**Lipid profile of human blood plasma from healthy adult controls [1-175 of 350]**

Blood plasma was collected from healthy adults who served as frequency-matched controls in a case-control study of myalgic encephalomyelitis/chronic fatigue syndrome. Lipids were extracted with a methanol, methyl tert-butyl ether and water two-phase system and measured by reversed-phase liquid chromatography with high-resolution mass spectrometry in positive and negative ion modes. The panel covers phospholipids, sphingolipids, glycerolipids, cholesteryl esters, free fatty acids and acylcarnitines.

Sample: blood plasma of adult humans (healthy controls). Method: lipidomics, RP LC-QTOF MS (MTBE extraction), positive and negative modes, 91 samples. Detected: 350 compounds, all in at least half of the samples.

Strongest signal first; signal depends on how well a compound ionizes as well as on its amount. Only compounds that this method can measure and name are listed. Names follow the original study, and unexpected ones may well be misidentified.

| rank | name |
| --- | --- |
| 1 | PC 34:2 |
| 2 | PC 36:2 |
| 3 | PC 36:4 |
| 4 | PC 34:1 |
| 5 | TG 52:3 |
| 6 | TG 52:2 |
| 7 | PC 38:6 |
| 8 | PC 36:3 |
| 9 | PC 38:4 |
| 10 | LPC 16:0 |
| 11 | SM 34:1;O2 |
| 12 | FA 18:1 |
| 13 | TG 54:4 |
| 14 | TG 50:2 |
| 15 | TG 54:3 |
| 16 | PC 38:5 |
| 17 | TG 54:5 |
| 18 | CE 20:4 |
| 19 | LPC 18:0 |
| 20 | PC 36:1 |
| 21 | SM 36:2;O2 |
| 22 | PC 38:3 |
| 23 | LPC 18:2 |
| 24 | FA 18:2 |
| 25 | TG 50:3 |
| 26 | SM 42:2;O2 |
| 27 | SM 40:2;O2 |
| 28 | PC 40:6 |
| 29 | SM 40:1;O2 |
| 30 | SM 42:3;O2 |
| 31 | CE 18:2 |
| 32 | PC 34:3 |
| 33 | TG 48:1 |
| 34 | PC 36:5 |
| 35 | SM 42:1;O2 |
| 36 | LPC 18:1 |
| 37 | SM 36:1;O2 |
| 38 | TG 54:6 |
| 39 | Cholesterol |
| 40 | PC 40:7 |
| 41 | PC 32:1 |
| 42 | PC 32:0 |
| 43 | PC P-36:4 or PC O-36:5 |
| 44 | PC P-38:4 or PC O-38:5 |
| 45 | PC O-36:4 |
| 46 | PC 35:2 |
| 47 | SM 38:1;O2 |
| 48 | TG 54:2 |
| 49 | SM 34:2;O2 |
| 50 | TG 56:6 |
| 51 | TG 50:1 |
| 52 | TG 56:5 |
| 53 | PC 40:5 |
| 54 | TG 52:1 |
| 55 | SM 32:1;O2 |
| 56 | TG 48:2 |
| 57 | PC P-34:2 or PC O-34:3 |
| 58 | PC 30:0 |
| 59 | TG 52:5 |
| 60 | SM 41:1;O2 |
| 61 | Cer 42:1;O2 |
| 62 | TG 52:4 |
| 63 | TG 56:7 |
| 64 | SM 41:2;O2 |
| 65 | PI 18:0_20:4 |
| 66 | PC P-34:1 or PC O-34:2 |
| 67 | SM 38:2;O2 |
| 68 | CE 22:6 |
| 69 | TG 50:4 |
| 70 | PC P-38:5 or PC O-38:6 |
| 71 | SM 33:1;O2 |
| 72 | TG 56:8 |
| 73 | LPC 20:4 |
| 74 | PC 33:2 |
| 75 | PC 32:2 |
| 76 | Cer 18:1;O2/24:0 |
| 77 | TG 51:2 |
| 78 | SM 34:0;O2 |
| 79 | SM 39:1;O2 |
| 80 | Palmitoleic acid |
| 81 | TG 54:7 |
| 82 | PC O-38:5 |
| 83 | Cer 42:2;O2 |
| 84 | CE 20:3 |
| 85 | TG 48:0 |
| 86 | PC O-38:4 |
| 87 | TG 51:3 |
| 88 | TG 53:3 |
| 89 | PC 34:0 |
| 90 | DG 36:3 |
| 91 | TG 48:3 |
| 92 | PC 33:1 |
| 93 | TG 46:1 |
| 94 | Cer 41:1;O2 |
| 95 | PC 37:4 |
| 96 | FA 18:3 |
| 97 | PC 35:1 |
| 98 | DG 36:2 |
| 99 | TG 53:2 |
| 100 | TG 56:4 |
| 101 | PC 40:4 |
| 102 | Cer 42:2 |
| 103 | PE O-38:5 |
| 104 | FA 14:0 |
| 105 | PC 35:3 |
| 106 | GlcCer 42:1;O2 |
| 107 | Arachidonic acid |
| 108 | CE 16:1 |
| 109 | TG 53:4 |
| 110 | PE 38:4 |
| 111 | TG 58:8 |
| 112 | PC O-32:0 |
| 113 | LacCer 18:1;O2/16:0 |
| 114 | PC P-38:6 or PC O-38:7 |
| 115 | PC P-38:3 or PC O-38:4 |
| 116 | PC O-32:1 |
| 117 | PC P-40:6 or PC O-40:7 |
| 118 | TG 50:0 |
| 119 | CE 18:1 |
| 120 | TG 58:9 |
| 121 | TG 49:1 |
| 122 | DHA |
| 123 | TG 46:2 |
| 124 | PC P-36:5 or PC O-36:6 |
| 125 | DG 34:2 |
| 126 | PE O-36:5 |
| 127 | GlcCer 40:1;O2 |
| 128 | PC 37:5 |
| 129 | PC 35:4 |
| 130 | PE P-38:5 or PE O-38:6 |
| 131 | PE 38:6 |
| 132 | Cer 34:1;O2 |
| 133 | TG 54:1 |
| 134 | LPC 20:3 |
| 135 | PC 34:4 |
| 136 | Cer 40:1;O2 |
| 137 | TG 56:3 |
| 138 | PC P-36:3 or PC O-36:4 |
| 139 | TG 52:6 |
| 140 | LPC 16:1 |
| 141 | TG 48:4 |
| 142 | PC P-36:2 or PC O-36:3 |
| 143 | FA 17:0 |
| 144 | PC O-40:6 |
| 145 | SM 43:2;O2 |
| 146 | PC 37:3 |
| 147 | PC P-40:4 or PC O-40:5 |
| 148 | TG 51:4 |
| 149 | DG 36:4 |
| 150 | SM 41:3;O2 |
| 151 | PE 36:4 |
| 152 | PE O-38:6 |
| 153 | PC 40:8 |
| 154 | PE O-36:3 |
| 155 | GlcCer 42:2 |
| 156 | FA 20:1 |
| 157 | TG 50:5 |
| 158 | TG 18:1_18:1_22:5 |
| 159 | LPC 14:0 |
| 160 | LPC 22:6 |
| 161 | PC 37:2 |
| 162 | CE 18:3 |
| 163 | SM 36:0;O2 |
| 164 | PC 39:6 |
| 165 | TG 58:10 |
| 166 | PC P-42:5 or PC O-42:6 |
| 167 | PC P-42:4 or PC O-42:5 |
| 168 | CAR 18:1 |
| 169 | PE P-36:4 or PE O-36:5 |
| 170 | PC P-44:4 or PC O-44:5 |
| 171 | PC O-38:7 |
| 172 | TG 58:6 |
| 173 | PE 34:2 |
| 174 | TG 56:9 |
| 175 | SM 39:2;O2 |

Phosphatidylcholines, led by PC 34:2 and PC 36:2, top the list together with triacylglycerols such as TG 52:3 and TG 52:2, LPC 16:0 and SM 34:1;O2. This matches the lipid make-up of circulating lipoproteins. Signal intensity depends on how readily each lipid class ionizes, so levels are best compared within a class; free cholesterol and cholesteryl esters ionize poorly and probably rank lower than their true abundance.